## Caenorhabditis elegans Protein disulfide-isomerase 1 (pdi-1)

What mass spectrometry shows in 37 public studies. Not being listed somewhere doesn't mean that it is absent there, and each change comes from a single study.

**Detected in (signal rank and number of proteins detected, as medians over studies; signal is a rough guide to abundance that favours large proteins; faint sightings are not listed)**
larva; no. 91 of 3300 (1 study)
embryo; no. 73 of 1900 (1 study)
whole animal; no. 120 of 4300 (5 studies, 76 to 180)
L4 larva; no. 130 of 3800 (2 studies, 110 to 150)
dauer larva; no. 120 of 3100 (1 study)
whole organism; no. 150 of 3800 (7 studies, 100 to 230)
young adult; no. 140 of 3000 (4 studies, 35 to 310)
whole body; no. 150 of 3300 (10 studies, middle half 110 to 160)
germline; no. 73 of 720 (1 study)
intestine; no. 130 of 2100 (1 study)
gravid adult; no. 170 of 3400 (1 study)
gonad; no. 160 of 2500 (1 study)
adult worm; no. 200 of 2100 (1 study)
whole body (Caenorhabditis elegans with Salmonella enterica); no. 87 of 320 (1 study)
whole worm; no. 190 of 1400 (1 study)

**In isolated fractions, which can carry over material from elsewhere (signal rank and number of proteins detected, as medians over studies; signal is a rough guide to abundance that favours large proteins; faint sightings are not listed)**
L4 larva, mitochondria; no. 89 of 5900 (1 study)
whole-animal lysate, soluble fraction; no. 140 of 4000 (1 study)
whole animal, polysomes; no. 130 of 2900 (1 study)
whole animal, insoluble fraction; no. 190 of 3900 (1 study)
larva, soluble fraction; no. 120 of 790 (1 study)

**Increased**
added Sip1 vs no added chaperone — soluble fraction of lysate from non-synchronized hsp-17 deletion Caenorhabditis elegans heated at 37 °C — 1.5-fold (n=4)

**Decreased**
day 6 vs day 0, wild type — insoluble protein aggregates from Caenorhabditis elegans — 1.6-fold (n=3)

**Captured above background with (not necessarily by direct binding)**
TurboID::PRG-1 pull-down vs TurboID::PIE-1 3'UTR control — TurboID proximity-labelling pull-downs from adult Caenorhabditis elegans — 3.5-fold (n=3)

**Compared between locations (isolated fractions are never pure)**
gonad vs intestine, single-worm tissue — Caenorhabditis elegans — 1.7-fold lower (n=6)
gonad vs intestine, tissue pooled from five worms — Caenorhabditis elegans — 1.6-fold lower (n=4)